Uncharacterized protein (OsI_14491), Oryza sativa [A2XPH9]

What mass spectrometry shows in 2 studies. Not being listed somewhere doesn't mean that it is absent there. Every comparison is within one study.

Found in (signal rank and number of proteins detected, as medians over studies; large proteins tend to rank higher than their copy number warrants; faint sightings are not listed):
- leaf — no. 3400 of 10000 (1 study)

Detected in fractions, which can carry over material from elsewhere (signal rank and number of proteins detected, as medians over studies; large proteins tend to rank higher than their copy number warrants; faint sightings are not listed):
- leaf, plasma membrane — no. 6 of 2000 (1 study)
- leaf sheath, plasma membrane — no. 11 of 1900 (1 study)
- etiolated seedling, plasma membrane — no. 11 of 1500 (1 study)